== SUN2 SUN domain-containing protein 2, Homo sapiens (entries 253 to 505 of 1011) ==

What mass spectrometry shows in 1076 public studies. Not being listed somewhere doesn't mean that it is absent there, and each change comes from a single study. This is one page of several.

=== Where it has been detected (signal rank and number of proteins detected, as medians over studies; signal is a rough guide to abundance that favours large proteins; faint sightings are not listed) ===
  RPE1 cells — no. 1400 of 4600 (3 studies, 1100 to 2300)
  rectal cancer — no. 1300 of 4000 (1 study)
  femoral artery — no. 1200 of 3600 (1 study)
  oral squamous cell carcinoma — no. 1400 of 4600 (1 study)
  EA.hy926 cells — no. 1800 of 7900 (2 studies, 1800 to 1900)
  melanoma tumor — no. 1100 of 2700 (1 study)
  BE(2)-C cells — no. 1800 of 7400 (1 study)
  mesenchymal stem cells — no. 1400 of 4800 (4 studies, 1100 to 2300)
  adipose tissue mast cells — no. 1100 of 3000 (1 study)
  SK-N-BE(2) cells (Homo sapiens with Human alphaherpesvirus 3) — no. 1600 of 5600 (1 study)
  RD cells — no. 1800 of 7700 (2 studies, 750 to 2900)
  entorhinal cortex — no. 1500 of 4800 (1 study)
  breast — no. 1100 of 2600 (5 studies, 450 to 1700)
  fibroblasts (Homo sapiens with human cytomegalovirus) — no. 1700 of 6600 (1 study)
  HFF-1 cells — no. 1400 of 4700 (4 studies, 930 to 2100)
  LM2 cells — no. 1800 of 7400 (1 study)
  adrenal gland — no. 1700 of 6300 (3 studies, 1100 to 2600)
  RPMI-8226 cells — no. 1700 of 6200 (2 studies, 1400 to 1900)
  MOLM-13 cells — no. 1500 of 4800 (4 studies, 1000 to 2700)
  ovarian carcinoma — no. 1400 of 4400 (1 study)
  Hep3B2.1-7 cells — no. 1700 of 6600 (1 study)
  cartilage chondrocytes — no. 1200 of 3100 (1 study)
  coronary artery endothelial cells — no. 1200 of 3100 (3 studies, 1200 to 1900)
  breast tumor — no. 1300 of 3700 (8 studies, middle half 780 to 1800)
  placental villi — no. 1200 of 3200 (1 study)
  PLB-985 cells — no. 1700 of 5900 (1 study)
  esophagus — no. 1100 of 2800 (6 studies, 210 to 3100)
  epidermis — no. 1100 of 2400 (2 studies, 890 to 1200)
  colon submucosa/wall — no. 1200 of 3000 (1 study)
  mural thrombus — no. 900 of 1700 (1 study)
  subcutaneous adipose tissue — no. 1400 of 3900 (3 studies, 930 to 3000)
  BJ-5ta cells — no. 1700 of 6400 (1 study)
  glioblastoma cells — no. 1700 of 6400 (5 studies, 810 to 2900)
  saliva (microbial community with Homo sapiens) — no. 730 of 1100 (1 study)
  kidney tubular epithelial cells — no. 2100 of 9200 (1 study)
  intestine — no. 1100 of 2600 (1 study)
  cultured cancer cells — no. 2000 of 8300 (1 study)
  SD-1 cells — no. 1600 of 5700 (1 study)
  BEAS-2B cells — no. 1600 of 5200 (2 studies, 1500 to 1700)
  MDA-MB-468 cells — no. 2100 of 8800 (2 studies, 1900 to 2200)
  interventricular septum — no. 1600 of 5400 (1 study)
  SK-MEL-28 cells — no. 1800 of 7000 (2 studies, 1500 to 2100)
  HFFF2 cells — no. 1800 of 6700 (1 study)
  KYSE-270 cells — no. 2000 of 8300 (1 study)
  skin — no. 1300 of 3400 (10 studies, middle half 1000 to 1800)
  Kasumi-1 cells — no. 1600 of 5200 (2 studies, 1300 to 1900)
  cortical plate — no. 1100 of 2600 (1 study)
  epidermal keratinocytes — no. 1300 of 3400 (2 studies, 1100 to 1500)
  lung — no. 1300 of 3200 (10 studies, middle half 580 to 1500)
  NCI-H660 cells — no. 2200 of 9500 (1 study)
  urothelial cells — no. 2000 of 7500 (1 study)
  pancreatic neuroendocrine neoplasm — no. 1900 of 7000 (1 study)
  myoblasts — no. 1200 of 2700 (2 studies, 1100 to 1300)
  iPSC-derived midbrain progenitor cells — no. 1900 of 6700 (1 study)
  iPSC-derived cardiomyocytes — no. 1800 of 6400 (4 studies, 1300 to 2200)
  luminal progenitor cells — no. 1800 of 5800 (1 study)
  epithelial cells — no. 1200 of 2900 (1 study)
  SK-N-BE(2) cells — no. 1900 of 6600 (2 studies, 1500 to 2200)
  exocrine pancreas parenchyma — no. 1100 of 2500 (1 study)
  T-ALL cells — no. 2000 of 7500 (1 study)
  KGN cells — no. 1500 of 4100 (3 studies, 1000 to 1600)
  SK-OV-3 cells — no. 1400 of 3900 (2 studies, 1300 to 1600)
  olfactory neuroepithelial cells — no. 1300 of 2900 (1 study)
  neuroblastoma cells — no. 1400 of 3800 (1 study)
  ERα-CALUX cells — no. 1600 of 4700 (1 study)
  PL-21 cells — no. 1800 of 5700 (1 study)
  meibomian gland carcinoma cells — no. 1400 of 3800 (1 study)
  BLM cells — no. 2100 of 7700 (1 study)
  B-ALL cells — no. 1000 of 1800 (1 study)
  cortical organoids — no. 1600 of 4900 (4 studies, 950 to 3000)
  melanoma — no. 1800 of 6100 (2 studies, 1800 to 1900)
  visceral adipose tissue — no. 1100 of 2400 (2 studies)
  THP-1 cells (Homo sapiens with Semliki Forest virus) — no. 1700 of 4900 (1 study)
  Burkitt lymphoma tumor — no. 1600 of 4900 (1 study)
  colon — no. 1600 of 4400 (6 studies, 1300 to 3000)
  AC16 cells (Homo sapiens with Severe acute respiratory syndrome coronavirus 2) — no. 1600 of 4400 (1 study)
  OCI cells — no. 1300 of 2900 (1 study)
  heart — no. 1400 of 3500 (4 studies, 540 to 1600)
  trigeminal ganglion — no. 1100 of 2300 (1 study)
  colon mucosa — no. 1500 of 3700 (4 studies, 1300 to 1900)
  monocyte-derived macrophages — no. 1600 of 4300 (9 studies, middle half 1300 to 2100)
  giant cell tumor of bone cells — no. 2000 of 7000 (1 study)
  trophectoderm stem cells — no. 1300 of 3000 (1 study)
  ALL-SIL cells — no. 1400 of 3300 (1 study)
  skin fibroblasts — no. 1500 of 4100 (9 studies, middle half 1100 to 1900)
  SK-MEL-239 cells — no. 1700 of 4700 (1 study)
  lung microvascular endothelial cells — no. 1600 of 4600 (1 study)
  T24 cells — no. 1800 of 5700 (3 studies, 1300 to 2900)
  glioma stem cells — no. 2000 of 7000 (3 studies, 1700 to 2200)
  iPSC-derived cardiac cells — no. 2000 of 6800 (1 study)
  LS180 cells — no. 2500 of 11000 (1 study)
  22Rv1 cells — no. 1800 of 5200 (7 studies, 1000 to 2700)
  UM-UC-3 cells — no. 1600 of 4100 (2 studies, 720 to 2400)
  BT40 cells — no. 1700 of 4600 (1 study)
  DKFZ-BT40 cells — no. 1800 of 5600 (1 study)
  cerebral organoids — no. 1900 of 5800 (6 studies, 1200 to 2800)
  urothelial cells (Homo sapiens with BK polyomavirus) — no. 2100 of 7500 (1 study)
  dentate gyrus — no. 1700 of 4900 (1 study)
  Mono-Mac-6 cells — no. 1900 of 6000 (1 study)
  frontal lobe — no. 1300 of 3000 (1 study)
  LN-229 cells — no. 1100 of 2000 (2 studies, 690 to 1500)
  iPSC-derived retinal pigment epithelium — no. 2100 of 7600 (1 study)
  alveolar type 2 epithelial cells — no. 1300 of 2600 (1 study)
  dermal fibroblasts — no. 1900 of 5700 (9 studies, middle half 1200 to 2400)
  iPSC-derived podocytes — no. 1400 of 3400 (1 study)
  colon organoids — no. 1800 of 5400 (2 studies, 1400 to 2300)
  AC16 cells — no. 2000 of 6500 (2 studies, 1600 to 2400)
  liver metastasis — no. 2100 of 7000 (1 study)
  tumor pericytes — no. 1900 of 5600 (1 study)
  SET-2 cells — no. 1900 of 5900 (1 study)
  ovarian tumor — no. 2100 of 7300 (3 studies, 1100 to 3800)
  HepG2 cells — no. 2000 of 6400 (18 studies, middle half 1600 to 2500)
  skeletal muscle fibers — no. 1100 of 1800 (3 studies, 810 to 1600)
  SK-MEL-147 cells — no. 2200 of 8000 (1 study)
  BT-549 cells — no. 2100 of 7200 (2 studies, 1900 to 2400)
  cultured breast cell line — no. 2100 of 6900 (1 study)
  HCCLM3 cells — no. 1900 of 5800 (1 study)
  HT-1080 cells — no. 1800 of 5000 (5 studies, 1300 to 2300)
  iPSC-derived astrocytes — no. 2100 of 6800 (4 studies, 1700 to 2700)
  right atrial appendage — no. 1600 of 3900 (1 study)
  U937 cells — no. 1900 of 5400 (6 studies, 1300 to 2600)
  H4 cells — no. 1800 of 5100 (1 study)
  heart left ventricle — no. 1700 of 4300 (4 studies, 1100 to 2100)
  dermal microvascular endothelial cells — no. 2100 of 6700 (2 studies, 1400 to 2800)
  umbilical vein endothelial cells — no. 1900 of 5600 (4 studies, 1100 to 3500)
  cervical squamous cell carcinoma cells — no. 2100 of 6300 (1 study)
  MDA-MB-231 cells — no. 1900 of 5300 (26 studies, middle half 1600 to 2400)
  HPAC cells — no. 2000 of 6100 (1 study)
  stratum corneum — no. 1500 of 3500 (1 study)
  NCI-H1650 cells — no. 1500 of 3300 (1 study)
  carotid atherosclerotic plaque — no. 1400 of 3000 (2 studies, 1000 to 1900)
  QBI-293 cells — no. 2200 of 7000 (1 study)
  gingiva — no. 990 of 1400 (1 study)
  HUVEC-CS cells — no. 2000 of 5900 (1 study)
  ventricular zone — no. 1300 of 2600 (1 study)
  LOUCY cells — no. 1600 of 3600 (1 study)
  left atrium — no. 1900 of 5300 (1 study)
  hepatocytes — no. 1700 of 4100 (7 studies, 1200 to 3000)
  SCC13 cells — no. 1700 of 4400 (1 study)
  pancreatic tumor epithelium — no. 1500 of 3200 (1 study)
  left ventricle — no. 1900 of 5000 (5 studies, 1300 to 2500)
  HFFF-TERT fibroblasts (Homo sapiens with Human betaherpesvirus 5) — no. 2200 of 7000 (2 studies, 1500 to 2900)
  gastric cancer cell lines — no. 2300 of 7500 (1 study)
  SU-DIPGXIII cells — no. 1400 of 2600 (1 study)
  monocyte-derived dendritic cells — no. 1200 of 2100 (1 study)
  pancreatic tumor stroma — no. 1200 of 1900 (1 study)
  appendix — no. 1200 of 2000 (1 study)
  cancer cell lines — no. 2200 of 6600 (1 study)
  VCaP cells — no. 2100 of 6300 (2 studies, 1900 to 2300)
  osteosarcoma cells — no. 2300 of 7100 (1 study)
  SW1990 cells — no. 2200 of 7000 (1 study)
  Hs 578T cells — no. 2000 of 5600 (2 studies, 260 to 3800)
  patient-derived glioblastoma cells — no. 1700 of 4100 (1 study)
  A431 cells — no. 2400 of 7900 (3 studies, 1900 to 2900)
  pancreas — no. 2000 of 5400 (4 studies, 1700 to 2400)
  cardiac microtissue — no. 1600 of 3300 (1 study)
  OECM-1 cells — no. 2200 of 6700 (1 study)
  MRC-5 cells (Homo sapiens with Simian adenovirus Y25 with Severe acute respiratory syndrome coronavirus 2) — no. 2100 of 5900 (1 study)
  SNU-387 cells — no. 2200 of 6300 (2 studies, 2100 to 2300)
  UPMM3 cells — no. 1600 of 3200 (1 study)
  KMS-34 cells — no. 1900 of 4700 (1 study)
  glioblastoma stem cells — no. 1400 of 2500 (1 study)
  transplanted colon organoids — no. 1900 of 4700 (1 study)
  hCMEC/D3 cells — no. 2000 of 5500 (2 studies, 1500 to 2600)
  U1 cells (Homo sapiens with Human immunodeficiency virus 1) — no. 2200 of 6400 (1 study)
  high-grade glioma — no. 1900 of 4600 (1 study)
  NCI-H2030 cells — no. 2100 of 5600 (2 studies, 1500 to 2700)
  H460 cells — no. 2300 of 6500 (1 study)
  placenta barrier model — no. 2300 of 7000 (1 study)
  3D bone model — no. 1600 of 3300 (1 study)
  kidney organoids — no. 1800 of 3800 (2 studies, 1200 to 2300)
  BT-20 cells — no. 2200 of 6000 (2 studies, 1700 to 2800)
  Calu-3 cells (Homo sapiens with Severe acute respiratory syndrome coronavirus 2) — no. 2400 of 7400 (4 studies, 1800 to 4100)
  iPSC-derived microglia — no. 2300 of 6700 (2 studies, 2100 to 2600)
  A549 cells (Homo sapiens with Human adenovirus C serotype 5) — no. 2100 of 5600 (1 study)
  lung alveoli — no. 1200 of 1700 (1 study)
  skeletal muscle myotubes — no. 1700 of 3400 (2 studies, 1300 to 2000)
  AsPC-1 cells — no. 2300 of 6700 (1 study)
  kidney tubules — no. 2000 of 5000 (1 study)
  Capan-2 cells — no. 2000 of 4900 (1 study)
  HEK293 cells — no. 2400 of 7000 (34 studies, middle half 2000 to 3300)
  pancreatic stellate cells — no. 1900 of 4200 (1 study)
  Ewing sarcoma cells — no. 2500 of 7300 (1 study)
  PEO1 cells — no. 2300 of 6300 (1 study)
  skeletal muscle — no. 1600 of 3100 (8 studies, middle half 1200 to 1800)
  HPAF-II cells — no. 2000 of 4900 (1 study)
  MCF10A cells — no. 2200 of 6000 (8 studies, middle half 1500 to 3000)
  DLD-1 cells — no. 2100 of 5200 (6 studies, 1200 to 3500)
  liver — no. 2000 of 4700 (16 studies, middle half 1600 to 2300)
  DAOY cells — no. 2200 of 5900 (2 studies, 1900 to 2600)
  SF188 cells — no. 1500 of 2800 (1 study)
  MM6 cells — no. 2200 of 5900 (1 study)
  induced hepatocytes — no. 2200 of 5900 (1 study)
  OV231 cells — no. 2500 of 7200 (1 study)
  U2OS cells — no. 2400 of 6600 (13 studies, middle half 1600 to 2900)
  type 1 skeletal muscle fibers — no. 1300 of 1900 (1 study)
  MM.1S cells — no. 2200 of 5400 (7 studies, 980 to 3000)
  blood — no. 1700 of 3400 (1 study)
  U251 cells — no. 2400 of 6600 (2 studies, 1500 to 3400)
  HPNE cells — no. 2100 of 4900 (1 study)
  IMR-90 cells — no. 2600 of 7500 (1 study)
  MRC-5 cells — no. 2000 of 4700 (2 studies, 1900 to 2100)
  ileum — no. 1800 of 3500 (1 study)
  type 2 skeletal muscle fibers — no. 1300 of 1900 (1 study)
  aortic valve — no. 1900 of 3800 (1 study)
  N/TERT keratinocytes — no. 2100 of 4700 (1 study)
  gingival fibroblasts (Homo sapiens with Human alphaherpesvirus 1) — no. 2200 of 5200 (1 study)
  92-1 cells — no. 1600 of 2900 (1 study)
  OMM2.5 cells — no. 1700 of 3400 (1 study)
  infrarenal aorta — no. 1500 of 2300 (1 study)
  Jurkat cells — no. 2400 of 6500 (11 studies, middle half 2200 to 2900)
  pancreatic islets — no. 2300 of 5800 (2 studies, 2000 to 2600)
  hESC-derived organoids — no. 2600 of 7200 (1 study)
  LP-1 cells — no. 2700 of 8100 (1 study)
  cardiac fibroblasts — no. 1700 of 3200 (2 studies, 960 to 2500)
  HK-2 cells (Homo sapiens with Severe acute respiratory syndrome coronavirus 2) — no. 2000 of 4300 (1 study)
  skin organoid epidermis — no. 2600 of 7100 (1 study)
  kidney — no. 1900 of 3900 (5 studies, 820 to 2200)
  brain — no. 2300 of 5700 (2 studies, 2000 to 2600)
  HL-60 cells — no. 2300 of 5500 (4 studies, 950 to 3600)
  OE33 cells — no. 2300 of 5500 (1 study)
  SCC-25 cells — no. 1700 of 3300 (1 study)
  MEL202 R625G-DEG cells — no. 2700 of 7900 (1 study)
  amnion — no. 1400 of 2100 (1 study)
  adipocytes — no. 1700 of 3000 (1 study)
  OCI-Ly1 cells — no. 2800 of 7900 (1 study)
  MEG-01 cells — no. 2700 of 7300 (2 studies, 1800 to 3600)
  WI-38 cells — no. 1600 of 2500 (1 study)
  jejunal enteroids — no. 2600 of 6700 (1 study)
  myotubes — no. 1600 of 2500 (3 studies, 1100 to 1800)
  low-grade serous ovarian carcinoma cell lines — no. 2300 of 5500 (1 study)
  K029A cells — no. 2600 of 6600 (1 study)
  teratoma — no. 1800 of 3400 (1 study)
  HaCaT cells — no. 2700 of 7100 (4 studies, 1500 to 3900)
  HPB-ALL cells — no. 1800 of 3200 (1 study)
  microglia — no. 2700 of 7200 (1 study)
  H1975 cells — no. 1700 of 3000 (1 study)
  telencephalic organoids — no. 2500 of 5900 (1 study)
  Panc 10.05 cells — no. 2400 of 5500 (1 study)
  H226 cells — no. 1800 of 3100 (1 study)
  SK-HEP-1 cells — no. 2000 of 3600 (1 study)
  neural stem cells — no. 3000 of 8400 (2 studies, 1900 to 4000)
  LGG275 astrocytoma cells — no. 2400 of 5300 (1 study)
  HSC-6 cells — no. 1800 of 3200 (1 study)
  right atrium — no. 2400 of 5200 (2 studies, 1900 to 2900)
  left ventricle myocardium — no. 1700 of 2800 (1 study)
  SK-MEL-2 cells — no. 2600 of 6600 (1 study)
  left atrial appendage — no. 1500 of 2200 (1 study)
  pancreatic duct-like organoids — no. 2400 of 5200 (2 studies, 1400 to 3300)
  HBEC3-KT cells — no. 2200 of 4600 (1 study)
  soleus muscle — no. 2200 of 4700 (2 studies, 1500 to 3000)
  thrombus — no. 1600 of 2300 (1 study)
  CuFi-5 cells — no. 2000 of 3700 (1 study)